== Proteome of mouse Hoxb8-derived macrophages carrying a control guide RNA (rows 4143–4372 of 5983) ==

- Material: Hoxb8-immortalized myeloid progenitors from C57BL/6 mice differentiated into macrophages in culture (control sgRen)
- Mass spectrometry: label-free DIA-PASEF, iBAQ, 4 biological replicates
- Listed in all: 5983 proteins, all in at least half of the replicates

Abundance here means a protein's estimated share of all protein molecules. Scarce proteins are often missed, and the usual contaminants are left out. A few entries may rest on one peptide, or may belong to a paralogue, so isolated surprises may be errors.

{"rank": 4143, "symbol": "Mettl13", "protein name": "eEF1A lysine and N-terminal methyltransferase", "abundance (ppm)": 9.2}
{"rank": 4144, "symbol": "Ercc3", "protein name": "General transcription and DNA repair factor IIH helicase/translocase subunit XPB", "abundance (ppm)": 9.2}
{"rank": 4145, "symbol": "Dhrs13", "protein name": "Dehydrogenase/reductase SDR family member 13", "abundance (ppm)": 9.2}
{"rank": 4146, "symbol": "Cirbp", "protein name": "Cold-inducible RNA-binding protein", "abundance (ppm)": 9.2}
{"rank": 4147, "symbol": "Tnfaip2", "protein name": "Tumor necrosis factor alpha-induced protein 2", "abundance (ppm)": 9.2}
{"rank": 4148, "symbol": "Psen1", "protein name": "Presenilin-1", "abundance (ppm)": 9.2}
{"rank": 4149, "symbol": "Nedd1", "protein name": "Protein NEDD1", "abundance (ppm)": 9.1}
{"rank": 4150, "symbol": "Dcun1d3", "protein name": "DCN1-like protein 3", "abundance (ppm)": 9.1}
{"rank": 4151, "symbol": "Lrg1", "protein name": "Leucine-rich HEV glycoprotein", "abundance (ppm)": 9.1}
{"rank": 4152, "symbol": "Rbm27", "protein name": "RNA-binding protein 27", "abundance (ppm)": 9.1}
{"rank": 4153, "symbol": "Ddx52", "protein name": "Probable ATP-dependent RNA helicase DDX52", "abundance (ppm)": 9.1}
{"rank": 4154, "symbol": "Npepl1", "protein name": "Probable aminopeptidase NPEPL1", "abundance (ppm)": 9.1}
{"rank": 4155, "symbol": "Ncoa7", "protein name": "Nuclear receptor coactivator 7", "abundance (ppm)": 9.1}
{"rank": 4156, "symbol": "Trappc14", "protein name": "Trafficking protein particle complex subunit 14", "abundance (ppm)": 9.1}
{"rank": 4157, "symbol": "Plpp6", "protein name": "Polyisoprenoid diphosphate/phosphate phosphohydrolase PLPP6", "abundance (ppm)": 9.1}
{"rank": 4158, "symbol": "Gcfc2", "protein name": "Intron Large complex component GCFC2", "abundance (ppm)": 9.1}
{"rank": 4159, "symbol": "Znf281", "protein name": "Zinc finger protein 281", "abundance (ppm)": 9.1}
{"rank": 4160, "symbol": "Nars2", "protein name": "Asparaginyl-tRNA synthetase", "abundance (ppm)": 9.1}
{"rank": 4161, "symbol": "Ipo11", "protein name": "Importin-11", "abundance (ppm)": 9}
{"rank": 4162, "symbol": "Prkci", "protein name": "Protein kinase C iota type", "abundance (ppm)": 9}
{"rank": 4163, "symbol": "Ntaq1", "protein name": "Protein N-terminal glutamine amidohydrolase", "abundance (ppm)": 9}
{"rank": 4164, "symbol": "Asb6", "protein name": "Ankyrin repeat and SOCS box protein 6", "abundance (ppm)": 9}
{"rank": 4165, "symbol": "Zc2hc1a", "protein name": "Zinc finger C2HC domain-containing protein 1A", "abundance (ppm)": 9}
{"rank": 4166, "symbol": "Nfkbib", "protein name": "NF-kappa-B inhibitor beta", "abundance (ppm)": 9}
{"rank": 4167, "symbol": "Mgl2", "protein name": "Macrophage galactose N-acetyl-galactosamine specific lectin 2", "abundance (ppm)": 9}
{"rank": 4168, "symbol": "Tor2a", "protein name": "Torsin-2A", "abundance (ppm)": 9}
{"rank": 4169, "symbol": "Slc25a30", "protein name": "Kidney mitochondrial carrier protein 1", "abundance (ppm)": 9}
{"rank": 4170, "symbol": "Abcg1", "protein name": "ATP-binding cassette sub-family G member 1", "abundance (ppm)": 9}
{"rank": 4171, "symbol": "Pcmtd2", "protein name": "Protein-L-isoaspartate O-methyltransferase domain-containing protein 2", "abundance (ppm)": 9}
{"rank": 4172, "symbol": "Gins4", "protein name": "DNA replication complex GINS protein SLD5", "abundance (ppm)": 9}
{"rank": 4173, "symbol": "Wdr55", "protein name": "WD repeat-containing protein 55", "abundance (ppm)": 8.9}
{"rank": 4174, "symbol": "Snx10", "protein name": "Sorting nexin-10", "abundance (ppm)": 8.9}
{"rank": 4175, "symbol": "Slc7a6os", "protein name": "Probable RNA polymerase II nuclear localization protein SLC7A6OS", "abundance (ppm)": 8.9}
{"rank": 4176, "symbol": "Scrn2", "protein name": "Secernin-2", "abundance (ppm)": 8.9}
{"rank": 4177, "symbol": "Pag1", "protein name": "Phosphoprotein associated with glycosphingolipid-enriched microdomains 1", "abundance (ppm)": 8.9}
{"rank": 4178, "symbol": "Noc3l", "protein name": "Nucleolar complex protein 3 homolog", "abundance (ppm)": 8.9}
{"rank": 4179, "symbol": "Mki67", "protein name": "Proliferation marker protein Ki-67", "abundance (ppm)": 8.9}
{"rank": 4180, "symbol": "Tfb1m", "protein name": "Dimethyladenosine transferase 1, mitochondrial", "abundance (ppm)": 8.9}
{"rank": 4181, "symbol": "Ercc4", "protein name": "DNA repair endonuclease XPF", "abundance (ppm)": 8.9}
{"rank": 4182, "symbol": "Gpalpp1", "protein name": "GPALPP motifs-containing protein 1", "abundance (ppm)": 8.9}
{"rank": 4183, "symbol": "Mrps18c", "protein name": "Small ribosomal subunit protein bS18m", "abundance (ppm)": 8.9}
{"rank": 4184, "symbol": "Haus1", "protein name": "HAUS augmin-like complex subunit 1", "abundance (ppm)": 8.9}
{"rank": 4185, "symbol": "Gnl2", "protein name": "Nucleolar GTP-binding protein 2", "abundance (ppm)": 8.9}
{"rank": 4186, "symbol": "Ybx3", "protein name": "Y-box-binding protein 3", "abundance (ppm)": 8.9}
{"rank": 4187, "symbol": "Pnpla7", "protein name": "Patatin-like phospholipase domain-containing protein 7", "abundance (ppm)": 8.8}
{"rank": 4188, "symbol": "Sephs2", "protein name": "Selenide, water dikinase 2", "abundance (ppm)": 8.8}
{"rank": 4189, "symbol": "Parg", "protein name": "poly(ADP-ribose) glycohydrolase", "abundance (ppm)": 8.8}
{"rank": 4190, "symbol": "Actr8", "protein name": "Actin-related protein 8", "abundance (ppm)": 8.8}
{"rank": 4191, "symbol": "Leo1", "protein name": "RNA polymerase-associated protein LEO1", "abundance (ppm)": 8.8}
{"rank": 4192, "symbol": "Trim30a", "protein name": "Tripartite motif-containing protein 30A", "abundance (ppm)": 8.8}
{"rank": 4193, "symbol": "Gabpb2", "protein name": "GA-binding protein subunit beta-2", "abundance (ppm)": 8.8}
{"rank": 4194, "symbol": "Rnf40", "protein name": "E3 ubiquitin-protein ligase BRE1B", "abundance (ppm)": 8.8}
{"rank": 4195, "symbol": "Fut8", "protein name": "Alpha-(1,6)-fucosyltransferase", "abundance (ppm)": 8.8}
{"rank": 4196, "symbol": "Dhx16", "protein name": "RNA helicase", "abundance (ppm)": 8.8}
{"rank": 4197, "symbol": "Ptpn18", "protein name": "Tyrosine-protein phosphatase non-receptor type 18", "abundance (ppm)": 8.8}
{"rank": 4198, "symbol": "Ints6", "protein name": "Integrator complex subunit 6", "abundance (ppm)": 8.7}
{"rank": 4199, "symbol": "Zfp638", "protein name": "Zinc finger protein 638", "abundance (ppm)": 8.7}
{"rank": 4200, "symbol": "Lrrc8a", "protein name": "Volume-regulated anion channel subunit LRRC8A", "abundance (ppm)": 8.7}
{"rank": 4201, "symbol": "Orc5", "protein name": "Origin recognition complex subunit 5", "abundance (ppm)": 8.7}
{"rank": 4202, "symbol": "C2cd5", "protein name": "C2 calcium-dependent domain containing 5", "abundance (ppm)": 8.7}
{"rank": 4203, "symbol": "Vezf1", "protein name": "Vascular endothelial zinc finger 1", "abundance (ppm)": 8.7}
{"rank": 4204, "symbol": "Nvl", "protein name": "Nuclear valosin-containing protein-like", "abundance (ppm)": 8.7}
{"rank": 4205, "symbol": "Evi2a", "protein name": "Protein EVI2A", "abundance (ppm)": 8.7}
{"rank": 4206, "symbol": "Adgrg3", "protein name": "Adhesion G protein-coupled receptor G3", "abundance (ppm)": 8.7}
{"rank": 4207, "symbol": "Gtpbp10", "protein name": "GTP-binding protein 10", "abundance (ppm)": 8.7}
{"rank": 4208, "symbol": "Wdr33", "protein name": "pre-mRNA 3' end processing protein WDR33", "abundance (ppm)": 8.7}
{"rank": 4209, "symbol": "Coq7", "protein name": "NADPH-dependent 3-demethoxyubiquinone 3-hydroxylase, mitochondrial", "abundance (ppm)": 8.7}
{"rank": 4210, "symbol": "Kif2c", "protein name": "Kinesin-like protein KIF2C", "abundance (ppm)": 8.7}
{"rank": 4211, "symbol": "Trmu", "protein name": "Mitochondrial tRNA-specific 2-thiouridylase 1", "abundance (ppm)": 8.7}
{"rank": 4212, "symbol": "Sh2b2", "protein name": "SH2B adapter protein 2", "abundance (ppm)": 8.7}
{"rank": 4213, "symbol": "Cnot11", "protein name": "CCR4-NOT transcription complex subunit 11", "abundance (ppm)": 8.6}
{"rank": 4214, "symbol": "Mfn1", "protein name": "Mitofusin-1", "abundance (ppm)": 8.6}
{"rank": 4215, "symbol": "Atp11b", "protein name": "Phospholipid-transporting ATPase IF", "abundance (ppm)": 8.6}
{"rank": 4216, "symbol": "Gm21970", "protein name": "Predicted gene 21970", "abundance (ppm)": 8.6}
{"rank": 4217, "symbol": "Rnf14", "protein name": "E3 ubiquitin-protein ligase RNF14", "abundance (ppm)": 8.6}
{"rank": 4218, "symbol": "Fads2", "protein name": "Acyl-CoA 6-desaturase", "abundance (ppm)": 8.6}
{"rank": 4219, "symbol": "Rab28", "protein name": "Ras-related protein Rab-28", "abundance (ppm)": 8.6}
{"rank": 4220, "symbol": "Atg13", "protein name": "Autophagy-related protein 13", "abundance (ppm)": 8.6}
{"rank": 4221, "symbol": "Rrp1b", "protein name": "Ribosomal RNA processing protein 1 homolog B", "abundance (ppm)": 8.5}
{"rank": 4222, "symbol": "Grn", "protein name": "Granulin", "abundance (ppm)": 8.5}
{"rank": 4223, "symbol": "Csad", "protein name": "Cysteine sulfinic acid decarboxylase", "abundance (ppm)": 8.5}
{"rank": 4224, "symbol": "Pex6", "protein name": "Peroxisomal ATPase PEX6", "abundance (ppm)": 8.5}
{"rank": 4225, "symbol": "Hif1an", "protein name": "Hypoxia-inducible factor 1-alpha inhibitor", "abundance (ppm)": 8.5}
{"rank": 4226, "symbol": "Nle1", "protein name": "Notchless protein homolog 1", "abundance (ppm)": 8.5}
{"rank": 4227, "symbol": "G6pc3", "protein name": "Glucose-6-phosphatase 3", "abundance (ppm)": 8.5}
{"rank": 4228, "symbol": "Nsun4", "protein name": "5-cytosine rRNA methyltransferase NSUN4", "abundance (ppm)": 8.5}
{"rank": 4229, "symbol": "Mrpl52", "protein name": "Large ribosomal subunit protein mL52", "abundance (ppm)": 8.4}
{"rank": 4230, "symbol": "Grk5", "protein name": "G protein-coupled receptor kinase 5", "abundance (ppm)": 8.4}
{"rank": 4231, "symbol": "Akr1c18", "protein name": "Aldo-keto reductase family 1 member C18", "abundance (ppm)": 8.4}
{"rank": 4232, "symbol": "Ddx28", "protein name": "Probable ATP-dependent RNA helicase DDX28", "abundance (ppm)": 8.4}
{"rank": 4233, "symbol": "Ppp1r13l", "protein name": "RelA-associated inhibitor", "abundance (ppm)": 8.4}
{"rank": 4234, "symbol": "Plxdc2", "protein name": "Plexin domain-containing protein 2", "abundance (ppm)": 8.4}
{"rank": 4235, "symbol": "Ptdss1", "protein name": "Phosphatidylserine synthase 1", "abundance (ppm)": 8.4}
{"rank": 4236, "symbol": "Haus6", "protein name": "HAUS augmin-like complex, subunit 6", "abundance (ppm)": 8.4}
{"rank": 4237, "symbol": "Phactr4", "protein name": "Phosphatase and actin regulator 4", "abundance (ppm)": 8.4}
{"rank": 4238, "symbol": "Fadd", "protein name": "FAS-associated death domain protein", "abundance (ppm)": 8.4}
{"rank": 4239, "symbol": "Zfyve26", "protein name": "Zinc finger FYVE domain-containing protein 26", "abundance (ppm)": 8.4}
{"rank": 4240, "symbol": "Hdac6", "protein name": "Protein deacetylase HDAC6", "abundance (ppm)": 8.4}
{"rank": 4241, "symbol": "Cd80", "protein name": "T-lymphocyte activation antigen CD80", "abundance (ppm)": 8.3}
{"rank": 4242, "symbol": "Gpn1", "protein name": "GPN-loop GTPase 1", "abundance (ppm)": 8.3}
{"rank": 4243, "symbol": "Ifi203", "protein name": "Interferon-activable protein 203", "abundance (ppm)": 8.3}
{"rank": 4244, "symbol": "Zbtb7b", "protein name": "Zinc finger and BTB domain-containing protein 7B", "abundance (ppm)": 8.3}
{"rank": 4245, "symbol": "Dda1", "protein name": "DET1- and DDB1-associated protein 1", "abundance (ppm)": 8.3}
{"rank": 4246, "symbol": "Cnot8", "protein name": "CCR4-NOT transcription complex subunit 8", "abundance (ppm)": 8.3}
{"rank": 4247, "symbol": "Rbm38", "protein name": "RNA-binding protein 38", "abundance (ppm)": 8.3}
{"rank": 4248, "symbol": "Tpcn1", "protein name": "Two pore calcium channel protein 1", "abundance (ppm)": 8.3}
{"rank": 4249, "symbol": "Phka2", "protein name": "Phosphorylase b kinase regulatory subunit alpha, liver isoform", "abundance (ppm)": 8.3}
{"rank": 4250, "symbol": "Znf800", "protein name": "Zinc finger protein 800", "abundance (ppm)": 8.3}
{"rank": 4251, "symbol": "Khdc4", "protein name": "KH homology domain-containing protein 4", "abundance (ppm)": 8.3}
{"rank": 4252, "symbol": "Plekhb2", "protein name": "Pleckstrin homology domain-containing family B member 2", "abundance (ppm)": 8.3}
{"rank": 4253, "symbol": "Traf2", "protein name": "TNF receptor-associated factor 2", "abundance (ppm)": 8.2}
{"rank": 4254, "symbol": "Jup", "protein name": "Junction plakoglobin", "abundance (ppm)": 8.2}
{"rank": 4255, "symbol": "Snx16", "protein name": "Sorting nexin-16", "abundance (ppm)": 8.2}
{"rank": 4256, "symbol": "Pdlim7", "protein name": "PDZ and LIM domain protein 7", "abundance (ppm)": 8.2}
{"rank": 4257, "symbol": "Kctd2", "protein name": "BTB/POZ domain-containing protein KCTD2", "abundance (ppm)": 8.2}
{"rank": 4258, "symbol": "Mapk10", "protein name": "Mitogen-activated protein kinase 10", "abundance (ppm)": 8.2}
{"rank": 4259, "symbol": "Zmiz1", "protein name": "Zinc finger MIZ domain-containing protein 1", "abundance (ppm)": 8.2}
{"rank": 4260, "symbol": "Gbp9", "protein name": "Guanylate-binding protein 9", "abundance (ppm)": 8.2}
{"rank": 4261, "symbol": "Q80X32", "protein name": "UPF0461 protein C5orf24 homolog", "abundance (ppm)": 8.2}
{"rank": 4262, "symbol": "Fyco1", "protein name": "FYVE and coiled-coil domain-containing protein 1", "abundance (ppm)": 8.2}
{"rank": 4263, "symbol": "Zwint", "protein name": "Outer kinetochore KNL1 complex subunit ZWINT", "abundance (ppm)": 8.2}
{"rank": 4264, "symbol": "Ino80c", "protein name": "INO80 complex subunit C", "abundance (ppm)": 8.2}
{"rank": 4265, "symbol": "Orc4", "protein name": "Origin recognition complex subunit 4", "abundance (ppm)": 8.2}
{"rank": 4266, "symbol": "Herpud2", "protein name": "Homocysteine-responsive endoplasmic reticulum-resident ubiquitin-like domain member 2 protein", "abundance (ppm)": 8.2}
{"rank": 4267, "symbol": "Itgb1bp1", "protein name": "Integrin beta-1-binding protein 1", "abundance (ppm)": 8.2}
{"rank": 4268, "symbol": "Riox1", "protein name": "Ribosomal oxygenase 1", "abundance (ppm)": 8.1}
{"rank": 4269, "symbol": "Tgfbrap1", "protein name": "Transforming growth factor-beta receptor-associated protein 1", "abundance (ppm)": 8.1}
{"rank": 4270, "symbol": "Slc33a1", "protein name": "Acetyl-coenzyme A transporter 1", "abundance (ppm)": 8.1}
{"rank": 4271, "symbol": "Rprd2", "protein name": "Regulation of nuclear pre-mRNA domain-containing protein 2", "abundance (ppm)": 8.1}
{"rank": 4272, "symbol": "Gstm4", "protein name": "Glutathione S-transferase Mu 4", "abundance (ppm)": 8.1}
{"rank": 4273, "symbol": "Nr2c2ap", "protein name": "Nuclear receptor 2C2-associated protein", "abundance (ppm)": 8.1}
{"rank": 4274, "symbol": "Sema4a", "protein name": "Semaphorin-4A", "abundance (ppm)": 8.1}
{"rank": 4275, "symbol": "Ppp1r10", "protein name": "Serine/threonine-protein phosphatase 1 regulatory subunit 10", "abundance (ppm)": 8.1}
{"rank": 4276, "symbol": "Fkbp7", "protein name": "Peptidyl-prolyl cis-trans isomerase FKBP7", "abundance (ppm)": 8.1}
{"rank": 4277, "symbol": "Med17", "protein name": "Mediator of RNA polymerase II transcription subunit 17", "abundance (ppm)": 8.1}
{"rank": 4278, "symbol": "Micu1", "protein name": "Calcium uptake protein 1, mitochondrial", "abundance (ppm)": 8.1}
{"rank": 4279, "symbol": "Micall1", "protein name": "MICAL-like protein 1", "abundance (ppm)": 8.1}
{"rank": 4280, "symbol": "Timm21", "protein name": "Mitochondrial import inner membrane translocase subunit Tim21", "abundance (ppm)": 8.1}
{"rank": 4281, "symbol": "Scaf4", "protein name": "SR-related and CTD-associated factor 4", "abundance (ppm)": 8.1}
{"rank": 4282, "symbol": "Ercc1", "protein name": "DNA excision repair protein ERCC-1", "abundance (ppm)": 8}
{"rank": 4283, "symbol": "Arl14ep", "protein name": "ARL14 effector protein", "abundance (ppm)": 8}
{"rank": 4284, "symbol": "Rab4a", "protein name": "Ras-related protein Rab-4A", "abundance (ppm)": 8}
{"rank": 4285, "symbol": "Pex1", "protein name": "Peroxisomal ATPase PEX1", "abundance (ppm)": 8}
{"rank": 4286, "symbol": "Cdkn2aipnl", "protein name": "CDKN2AIP N-terminal-like protein", "abundance (ppm)": 8}
{"rank": 4287, "symbol": "Arhgap10", "protein name": "Rho GTPase-activating protein 10", "abundance (ppm)": 8}
{"rank": 4288, "symbol": "Arl4c", "protein name": "ADP-ribosylation factor-like protein 4C", "abundance (ppm)": 8}
{"rank": 4289, "symbol": "Vars2", "protein name": "Valine--tRNA ligase, mitochondrial", "abundance (ppm)": 8}
{"rank": 4290, "symbol": "Ntan1", "protein name": "Protein N-terminal asparagine amidohydrolase", "abundance (ppm)": 8}
{"rank": 4291, "symbol": "Ms4a6c", "protein name": "Membrane-spanning 4-domains subfamily A member 6C", "abundance (ppm)": 8}
{"rank": 4292, "symbol": "Insr", "protein name": "Insulin receptor", "abundance (ppm)": 8}
{"rank": 4293, "symbol": "Unk", "protein name": "RING finger protein unkempt homolog", "abundance (ppm)": 8}
{"rank": 4294, "symbol": "L2hgdh", "protein name": "L-2-hydroxyglutarate dehydrogenase, mitochondrial", "abundance (ppm)": 7.9}
{"rank": 4295, "symbol": "Bbip1", "protein name": "BBSome interacting protein 1", "abundance (ppm)": 7.9}
{"rank": 4296, "symbol": "Ltv1", "protein name": "Protein LTV1 homolog", "abundance (ppm)": 7.9}
{"rank": 4297, "symbol": "Smg1", "protein name": "Serine/threonine-protein kinase SMG1", "abundance (ppm)": 7.9}
{"rank": 4298, "symbol": "Ttc5", "protein name": "Tetratricopeptide repeat protein 5", "abundance (ppm)": 7.9}
{"rank": 4299, "symbol": "Zftraf1", "protein name": "Zinc finger TRAF-type-containing protein 1", "abundance (ppm)": 7.9}
{"rank": 4300, "symbol": "Ddx51", "protein name": "ATP-dependent RNA helicase DDX51", "abundance (ppm)": 7.9}
{"rank": 4301, "symbol": "Dcaf11", "protein name": "DDB1- and CUL4-associated factor 11", "abundance (ppm)": 7.9}
{"rank": 4302, "symbol": "Dop1b", "protein name": "Protein DOP1B", "abundance (ppm)": 7.9}
{"rank": 4303, "symbol": "Ftsj1", "protein name": "tRNA (cytidine(32)/guanosine(34)-2'-O)-methyltransferase", "abundance (ppm)": 7.9}
{"rank": 4304, "symbol": "Gabpb1", "protein name": "GA-binding protein subunit beta-1", "abundance (ppm)": 7.9}
{"rank": 4305, "symbol": "Med19", "protein name": "Mediator of RNA polymerase II transcription subunit 19", "abundance (ppm)": 7.9}
{"rank": 4306, "symbol": "Rpusd4", "protein name": "Pseudouridylate synthase RPUSD4, mitochondrial", "abundance (ppm)": 7.8}
{"rank": 4307, "symbol": "Peds1", "protein name": "Plasmanylethanolamine desaturase 1", "abundance (ppm)": 7.8}
{"rank": 4308, "symbol": "Cnnm4", "protein name": "Metal transporter CNNM4", "abundance (ppm)": 7.8}
{"rank": 4309, "symbol": "Atg4c", "protein name": "Cysteine protease ATG4C", "abundance (ppm)": 7.8}
{"rank": 4310, "symbol": "Ubald1", "protein name": "UBA-like domain-containing protein 1", "abundance (ppm)": 7.8}
{"rank": 4311, "symbol": "Hspa1l", "protein name": "Heat shock 70 kDa protein 1-like", "abundance (ppm)": 7.8}
{"rank": 4312, "symbol": "Ercc2", "protein name": "General transcription and DNA repair factor IIH helicase subunit XPD", "abundance (ppm)": 7.8}
{"rank": 4313, "symbol": "Tha1", "protein name": "L-threonine aldolase", "abundance (ppm)": 7.8}
{"rank": 4314, "symbol": "Smpd1", "protein name": "Sphingomyelin phosphodiesterase", "abundance (ppm)": 7.8}
{"rank": 4315, "symbol": "Mocs1", "protein name": "Molybdenum cofactor biosynthesis protein 1", "abundance (ppm)": 7.8}
{"rank": 4316, "symbol": "Coq3", "protein name": "Ubiquinone biosynthesis O-methyltransferase, mitochondrial", "abundance (ppm)": 7.8}
{"rank": 4317, "symbol": "Polr3f", "protein name": "DNA-directed RNA polymerase III subunit RPC6", "abundance (ppm)": 7.8}
{"rank": 4318, "symbol": "Rgs3", "protein name": "Regulator of G-protein signaling 3", "abundance (ppm)": 7.8}
{"rank": 4319, "symbol": "Srgn", "protein name": "Serglycin", "abundance (ppm)": 7.8}
{"rank": 4320, "symbol": "Ifngr1", "protein name": "Interferon gamma receptor 1", "abundance (ppm)": 7.8}
{"rank": 4321, "symbol": "Jun", "protein name": "Transcription factor Jun", "abundance (ppm)": 7.8}
{"rank": 4322, "symbol": "Pdf", "protein name": "Peptide deformylase, mitochondrial", "abundance (ppm)": 7.8}
{"rank": 4323, "symbol": "Plxna1", "protein name": "Plexin-A1", "abundance (ppm)": 7.8}
{"rank": 4324, "symbol": "Osbpl7", "protein name": "Oxysterol-binding protein", "abundance (ppm)": 7.8}
{"rank": 4325, "symbol": "Szt2", "protein name": "KICSTOR complex protein SZT2", "abundance (ppm)": 7.8}
{"rank": 4326, "symbol": "Rnf113a2", "protein name": "Ring finger protein 113A2", "abundance (ppm)": 7.7}
{"rank": 4327, "symbol": "Zswim8", "protein name": "Zinc finger SWIM domain-containing protein 8", "abundance (ppm)": 7.7}
{"rank": 4328, "symbol": "Slc25a46", "protein name": "Mitochondrial outer membrane protein SLC25A46", "abundance (ppm)": 7.7}
{"rank": 4329, "symbol": "Map1lc3a", "protein name": "Microtubule-associated protein 1 light chain 3 alpha", "abundance (ppm)": 7.7}
{"rank": 4330, "symbol": "Tmem50a", "protein name": "Transmembrane protein 50A", "abundance (ppm)": 7.7}
{"rank": 4331, "symbol": "Xpr1", "protein name": "Solute carrier family 53 member 1", "abundance (ppm)": 7.7}
{"rank": 4332, "symbol": "Morf4l2", "protein name": "Mortality factor 4-like protein 2", "abundance (ppm)": 7.7}
{"rank": 4333, "symbol": "Rybp", "protein name": "RING1 and YY1-binding protein", "abundance (ppm)": 7.7}
{"rank": 4334, "symbol": "Slc25a19", "protein name": "Mitochondrial thiamine pyrophosphate carrier", "abundance (ppm)": 7.7}
{"rank": 4335, "symbol": "Q80WR5", "protein name": "UPF0688 protein C1orf174 homolog", "abundance (ppm)": 7.7}
{"rank": 4336, "symbol": "Srr", "protein name": "Serine racemase", "abundance (ppm)": 7.7}
{"rank": 4337, "symbol": "H2-T24", "protein name": "Histocompatibility 2, T region locus 24", "abundance (ppm)": 7.7}
{"rank": 4338, "symbol": "Galnt6", "protein name": "Polypeptide N-acetylgalactosaminyltransferase 6", "abundance (ppm)": 7.6}
{"rank": 4339, "symbol": "Rbm19", "protein name": "Probable RNA-binding protein 19", "abundance (ppm)": 7.6}
{"rank": 4340, "symbol": "Aktip", "protein name": "AKT-interacting protein", "abundance (ppm)": 7.6}
{"rank": 4341, "symbol": "Arl6ip6", "protein name": "ADP-ribosylation factor-like protein 6-interacting protein 6", "abundance (ppm)": 7.6}
{"rank": 4342, "symbol": "Sugp1", "protein name": "SURP and G-patch domain-containing protein 1", "abundance (ppm)": 7.6}
{"rank": 4343, "symbol": "Gps2", "protein name": "G protein pathway suppressor 2", "abundance (ppm)": 7.6}
{"rank": 4344, "symbol": "Natd1", "protein name": "Protein NATD1", "abundance (ppm)": 7.6}
{"rank": 4345, "symbol": "Zwilch", "protein name": "Protein zwilch", "abundance (ppm)": 7.6}
{"rank": 4346, "symbol": "Smim8", "protein name": "Small integral membrane protein 8", "abundance (ppm)": 7.6}
{"rank": 4347, "symbol": "Elp4", "protein name": "Elongator complex protein 4", "abundance (ppm)": 7.5}
{"rank": 4348, "symbol": "Ttf2", "protein name": "Transcription termination factor 2", "abundance (ppm)": 7.5}
{"rank": 4349, "symbol": "Rsad2", "protein name": "S-adenosylmethionine-dependent nucleotide dehydratase RSAD2", "abundance (ppm)": 7.5}
{"rank": 4350, "symbol": "Gfod1", "protein name": "Glucose-fructose oxidoreductase domain-containing protein 1", "abundance (ppm)": 7.5}
{"rank": 4351, "symbol": "Map4k2", "protein name": "Mitogen-activated protein kinase kinase kinase kinase 2", "abundance (ppm)": 7.5}
{"rank": 4352, "symbol": "Rnf115", "protein name": "E3 ubiquitin-protein ligase RNF115", "abundance (ppm)": 7.5}
{"rank": 4353, "symbol": "Ythdc2", "protein name": "3'-5' RNA helicase YTHDC2", "abundance (ppm)": 7.5}
{"rank": 4354, "symbol": "Eaf1", "protein name": "ELL-associated factor 1", "abundance (ppm)": 7.5}
{"rank": 4355, "symbol": "Nmd3", "protein name": "60S ribosomal export protein NMD3", "abundance (ppm)": 7.5}
{"rank": 4356, "symbol": "Selenoi", "protein name": "Ethanolaminephosphotransferase 1", "abundance (ppm)": 7.5}
{"rank": 4357, "symbol": "Nat9", "protein name": "Alpha/beta-tubulin-N-acetyltransferase 9", "abundance (ppm)": 7.5}
{"rank": 4358, "symbol": "Slc15a3", "protein name": "Solute carrier family 15 member 3", "abundance (ppm)": 7.5}
{"rank": 4359, "symbol": "Galnt4", "protein name": "Polypeptide N-acetylgalactosaminyltransferase 4", "abundance (ppm)": 7.5}
{"rank": 4360, "symbol": "Mprip", "protein name": "Myosin phosphatase Rho-interacting protein", "abundance (ppm)": 7.5}
{"rank": 4361, "symbol": "Furin", "protein name": "Furin", "abundance (ppm)": 7.5}
{"rank": 4362, "symbol": "Ldlr", "protein name": "Low-density lipoprotein receptor", "abundance (ppm)": 7.4}
{"rank": 4363, "symbol": "Arfgef3", "protein name": "Brefeldin A-inhibited guanine nucleotide-exchange protein 3", "abundance (ppm)": 7.4}
{"rank": 4364, "symbol": "Tex2", "protein name": "Testis-expressed protein 2", "abundance (ppm)": 7.4}
{"rank": 4365, "symbol": "Cmip", "protein name": "C-Maf-inducing protein", "abundance (ppm)": 7.4}
{"rank": 4366, "symbol": "Atad2", "protein name": "ATPase family, AAA domain containing 2", "abundance (ppm)": 7.4}
{"rank": 4367, "symbol": "Mon1b", "protein name": "Vacuolar fusion protein MON1 homolog B", "abundance (ppm)": 7.4}
{"rank": 4368, "symbol": "Thada", "protein name": "tRNA (32-2'-O)-methyltransferase regulator THADA", "abundance (ppm)": 7.4}
{"rank": 4369, "symbol": "Tbc1d23", "protein name": "TBC1 domain family member 23", "abundance (ppm)": 7.4}
{"rank": 4370, "symbol": "Gapt", "protein name": "Protein GAPT", "abundance (ppm)": 7.4}
{"rank": 4371, "symbol": "Pde8a", "protein name": "High affinity cAMP-specific and IBMX-insensitive 3',5'-cyclic phosphodiesterase 8A", "abundance (ppm)": 7.4}
{"rank": 4372, "symbol": "LRWD1", "protein name": "Leucine-rich repeat and WD repeat-containing protein 1", "abundance (ppm)": 7.4}